Equus caballus ACP2 – Lysosomal acid phosphatase

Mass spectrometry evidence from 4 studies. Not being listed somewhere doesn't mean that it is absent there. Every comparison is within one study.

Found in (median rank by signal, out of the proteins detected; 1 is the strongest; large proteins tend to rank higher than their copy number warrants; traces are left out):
* myofibroblasts [rank 800 of 3200 (1 study)]
* superficial digital flexor tendon [rank 1700 of 4600 (1 study)]
* deep digital flexor tendon [rank 1700 of 3900 (1 study)]
* common digital extensor tendon [rank 2000 of 3800 (1 study)]
* right atrium [rank 2500 of 3900 (2 studies, 1900 to 3100)]
* left atrium [rank 2500 of 3800 (2 studies, 1900 to 3100)]
* left ventricle [rank 2400 of 3600 (2 studies, 1800 to 3000)]
* right ventricle [rank 2900 of 4600 (1 study)]